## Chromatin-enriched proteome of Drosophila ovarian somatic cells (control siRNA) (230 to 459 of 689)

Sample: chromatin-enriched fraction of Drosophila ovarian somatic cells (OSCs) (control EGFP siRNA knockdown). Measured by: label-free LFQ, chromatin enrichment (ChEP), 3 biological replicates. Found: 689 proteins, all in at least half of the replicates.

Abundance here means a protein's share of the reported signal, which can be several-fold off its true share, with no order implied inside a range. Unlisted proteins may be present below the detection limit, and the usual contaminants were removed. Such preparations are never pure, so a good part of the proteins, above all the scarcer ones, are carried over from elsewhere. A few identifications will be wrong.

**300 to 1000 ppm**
Symbol,Name
Aatf,Protein Aatf
Abp1,Drebrin-like protein
AIMP2,Probable aminoacyl tRNA synthase complex-interacting multifunctional protein 2
Arp3,Actin-related protein 3
asp,Protein abnormal spindle
betaTub60D,Tubulin beta-3 chain
Brr2,U5 small nuclear ribonucleoprotein 200 kDa helicase
bsk,Stress-activated protein kinase JNK
Bx42,Puff-specific protein Bx42
bys,Bystin
Calr,Calreticulin
caz,RNA-binding protein cabeza
Cbp80,Nuclear cap-binding protein subunit 1
Cdk1,Cyclin-dependent kinase 1
Cdk5,Cyclin-dependent kinase 5 homolog
CG11583,Ribosome biogenesis protein BRX1 homolog
CG14230,Probable RNA-binding protein CG14230
CG17528,Serine/threonine-protein kinase CG17528
CG1785,Ribosome biogenesis protein NOP53
CG17896,"Probable methylmalonate-semialdehyde/malonate-semialdehyde dehydrogenase [acylating], mitochondrial"
CG2691,RRP12-like protein
CG4364,Pescadillo homolog
CG8635,Zinc finger CCCH domain-containing protein 15 homolog
CG9132,NECAP-like protein CG9132
CG9588,26S proteasome non-ATPase regulatory subunit 9
CG9776,Zinc finger matrin-type protein CG9776
chb,CLIP-associating protein
CkIIbeta,Casein kinase II subunit beta
CLIP-190,Restin homolog
comt,Vesicle-fusing ATPase 1
cpa,F-actin-capping protein subunit alpha
Cpsf160,Cleavage and polyadenylation specificity factor subunit 1
CSN7,COP9 signalosome complex subunit 7
cue,Protein cueball
cyp33,Peptidyl-prolyl cis-trans isomerase E
Cyt-b5,Cytochrome b5
DCTN1-p150,Dynactin subunit 1
DCTN2-p50,Dynactin subunit 2
DENR,Density-regulated protein homolog
Dlc90F,Dynein light chain Tctex-type
dlg1,Disks large 1 tumor suppressor protein
DNAlig1,DNA ligase 1
dom,Helicase domino
DppIII,Dipeptidyl peptidase 3
dre4,FACT complex subunit spt16
E(bx),Nucleosome-remodeling factor subunit NURF301
e(y)3,Supporter of activation of yellow protein
eEF1delta,Probable elongation factor 1-delta
eIF2beta,Eukaryotic translation initiation factor 2 subunit 2
eIF3e,Eukaryotic translation initiation factor 3 subunit E
eIF3j,Eukaryotic translation initiation factor 3 subunit J
eIF4E1,Eukaryotic translation initiation factor 4E1
eIF6,Eukaryotic translation initiation factor 6
Elys,Protein ELYS homolog
faf,Probable ubiquitin carboxyl-terminal hydrolase FAF
fl(2)d,Pre-mRNA-splicing regulator female-lethal(2)D
Flo1,Flotillin-1
g,AP-3 complex subunit delta
Gart,Trifunctional purine biosynthetic protein adenosine-3
Gnf1,Replication factor C subunit 1
hay,General transcription and DNA repair factor IIH helicase/translocase subunit XPB
Heatr1,HEAT repeat-containing protein 1 homolog
His4,Histone H4
hoip,NHP2-like protein 1 homolog
hpo,Serine/threonine-protein kinase hippo
Hsc70-1,Heat shock 70 kDa protein cognate 1
Hsp26,Heat shock protein 26
Hsp68/Hsp70Bbb/Hsp70Bb/…,Heat shock protein 68
Idh3a,"Probable isocitrate dehydrogenase [NAD] subunit alpha, mitochondrial"
indra,Zinc finger protein indra
janA,Sex-regulated protein janus-A
Kdm5,Lysine-specific demethylase 5
Klc,Kinesin light chain
kra,Protein krasavietz
l(1)G0020,RNA cytidine acetyltransferase
l(2)gl,Lethal(2) giant larvae protein
l(3)07882,Nucleolar protein 14 homolog
La,La protein homolog
lark,RNA-binding protein lark
LBR,Lamin-B receptor
lds,Transcription termination factor 2
Mat89Ba,Nucleolar protein 6
Mcm2,DNA replication licensing factor Mcm2
Mcm7,DNA replication licensing factor Mcm7
Mfe2,Peroxisomal multifunctional enzyme type 2
Mical,[F-actin]-monooxygenase Mical
Moe,Moesin/ezrin/radixin homolog 1
mTor,Serine/threonine-protein kinase mTor
mtSSB,"Single-stranded DNA-binding protein, mitochondrial"
Naus,CTTNBP2 N-terminal-like protein
ncd,Protein claret segregational
ncm,Pre-mRNA-splicing factor CWC22 homolog
Nelf-A,Negative elongation factor A
Nfs1,"Cysteine desulfurase, mitochondrial"
Nmdmc,"Bifunctional methylenetetrahydrofolate dehydrogenase/cyclohydrolase, mitochondrial"
Nmt,Glycylpeptide N-tetradecanoyltransferase
Noc2,Nucleolar complex protein 2
Non1,Nucleolar GTP-binding protein 1
Npl4,Nuclear protein localization protein 4 homolog
Nrg,Neuroglian
Ns3,Large subunit GTPase 1 homolog
Nsf2,Vesicle-fusing ATPase 2
Nup160,Nuclear pore complex protein Nup160 homolog
Paics,Bifunctional phosphoribosylaminoimidazole carboxylase/phosphoribosylaminoimidazole succinocarboxamide synthetase
pain,Transient receptor potential cation channel protein painless
Parp,Poly [ADP-ribose] polymerase
Patronin,Patronin
peng,Protein penguin
Pfas,Phosphoribosylformylglycinamidine synthase
pic,DNA damage-binding protein 1
pit,Probable ATP-dependent RNA helicase pitchoune
Pkn,Serine/threonine-protein kinase N
poe,Protein purity of essence
PolA1,DNA polymerase alpha catalytic subunit
Polr2I,DNA-directed RNA polymerase II subunit RPB9
Pp2A-29B,Serine/threonine-protein phosphatase PP2A 65 kDa regulatory subunit
Pp4-19C,Serine/threonine-protein phosphatase 4 catalytic subunit
Prat,Amidophosphoribosyltransferase
Prosalpha3,Proteasome subunit alpha type-4
Prp39,Pre-mRNA-processing factor 39
Pyk,Pyruvate kinase
Rack1,Small ribosomal subunit protein RACK1
Rat1,5'-3' exoribonuclease 2 homolog
Rbf,Retinoblastoma family protein
Rbp1,RNA-binding protein 1
rig,Gem-associated protein 5
Rnp4F,RNA-binding protein 4F
RpI1,DNA-directed RNA polymerase I subunit RPA1
RpL13,Large ribosomal subunit protein eL13
RpL13A,Large ribosomal subunit protein uL13
RpL15,Large ribosomal subunit protein eL15
RpL23,Large ribosomal subunit protein uL14
RpL5,Large ribosomal subunit protein uL18
Rpn10,26S proteasome non-ATPase regulatory subunit 4
Rpn2,26S proteasome non-ATPase regulatory subunit 1
Rpn7,26S proteasome non-ATPase regulatory subunit 6
Rpn8,26S proteasome non-ATPase regulatory subunit 7
RpS16,Small ribosomal subunit protein uS9
RpS17,Small ribosomal subunit protein eS17
RpS18,Small ribosomal subunit protein uS13
RpS9,Small ribosomal subunit protein uS4
Rpt2,26S proteasome regulatory subunit 4
Rpt6,26S proteasome regulatory subunit 8
RtcB,RNA-splicing ligase RtcB homolog
Rtf1,RNA polymerase-associated protein Rtf1
Sce,E3 ubiquitin-protein ligase RING1
scu,3-hydroxyacyl-CoA dehydrogenase type-2
Sec8,Exocyst complex component 4
Septin2,Septin-2
sesB,"ADP,ATP carrier protein"
Set2,Histone-lysine N-methyltransferase Set2
Sirt1,NAD-dependent histone deacetylase sirtuin-1
slgA,"Proline dehydrogenase 1, mitochondrial"
SmE,Probable small nuclear ribonucleoprotein E
snRNP-U1-70K,U1 small nuclear ribonucleoprotein 70 kDa
Sod1,Superoxide dismutase [Cu-Zn]
SoYb,Putative ATP-dependent RNA helicase SoYb
spel1,DNA mismatch repair protein spellchecker 1
Spt6,Transcription elongation factor SPT6
Srp68,Signal recognition particle subunit SRP68
SrpRalpha,Signal recognition particle receptor subunit alpha homolog
Ssrp,FACT complex subunit Ssrp1
Stat92E,Signal transducer and transcription activator
Surf6,Surfeit locus protein 6 homolog
sw,Cytoplasmic dynein 1 intermediate chain
Sym,Symplekin
Taf8,Transcription initiation factor TFIID subunit 8
Tango11,Transport and Golgi organization protein 11
Top1,DNA topoisomerase 1
Trm1,tRNA (guanine(26)-N(2))-dimethyltransferase
U2af38,Splicing factor U2af 38 kDa subunit
Uba5,Ubiquitin-like modifier-activating enzyme 5
Ubr1,E3 ubiquitin-protein ligase UBR1
Ufsp2,Probable Ufm1-specific protease 2
unk,RING finger protein unkempt
Wwox,WW domain-containing oxidoreductase
Yod1,Ubiquitin thioesterase Otu1

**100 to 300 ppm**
Gene,Protein
Acox1,Acyl-coenzyme A oxidase 1
Adss,Adenylosuccinate synthetase
Ak2,Adenylate kinase 2
AnxB10,Annexin B10
AnxB9,Annexin B9
AP-2alpha,AP-2 complex subunit alpha
ben,Ubiquitin-conjugating enzyme E2 N
CG12259,Protein FAM50 homolog
CG2614,eEF1A lysine and N-terminal methyltransferase homolog
CG4751,MPN domain-containing protein CG4751
CG4951,Uncharacterized protein CG4951
CG6693,J domain-containing protein CG6693
Clbn,Ribosome quality control complex subunit NEMF homolog
Clc,Clathrin light chain
cPges,Cytosolic Prostaglandin E synthase
Ddx1,ATP-dependent RNA helicase Ddx1
drk,Growth factor receptor-bound protein 2
dsh,Segment polarity protein dishevelled
ecd,Protein ecdysoneless
Fit1,Unc-112-related protein
flr,Actin-interacting protein 1
fs(1)h,Homeotic protein female sterile
galla-2,MIP18 family protein galla-2
Galphai,G protein alpha i subunit
GIP,Copia protein
Grip84,Gamma-tubulin complex component 2 homolog
Hrb87F,Heterogeneous nuclear ribonucleoprotein 87F
Klp10A,Kinesin-like protein Klp10A
l(2)tid,"DnaJ homolog l(2)tid, mitochondrial"
Ldh,L-lactate dehydrogenase
Lst8,Protein LST8 homolog
mahj,Protein mahjong
MED1,Mediator of RNA polymerase II transcription subunit 1
Mettl1,tRNA (guanine-N(7)-)-methyltransferase
ND-42,"NADH dehydrogenase [ubiquinone] 1 alpha subcomplex subunit 10, mitochondrial"
Nsun2,tRNA (cytosine(34)-C(5))-methyltransferase
pnut,Protein peanut
PolA2,DNA polymerase alpha subunit B
Prim2,DNA primase large subunit
Prm,"Paramyosin, long form"
Prosalpha7,Proteasome subunit alpha type-3
Prosbeta6,Proteasome subunit beta type-1
psidin,Phagocyte signaling-impaired protein
Rho1,Ras-like GTP-binding protein Rho1
ric8a,Chaperone Ric-8
RpL14,Large ribosomal subunit protein eL14
RpL18,Large ribosomal subunit protein eL18
RpL28,Large ribosomal subunit protein eL28
RpS13,Small ribosomal subunit protein uS15
Sas10,Something about silencing protein 10
Sec10,Exocyst complex component 5
Sec15,Exocyst complex component 6
sgg,Protein kinase shaggy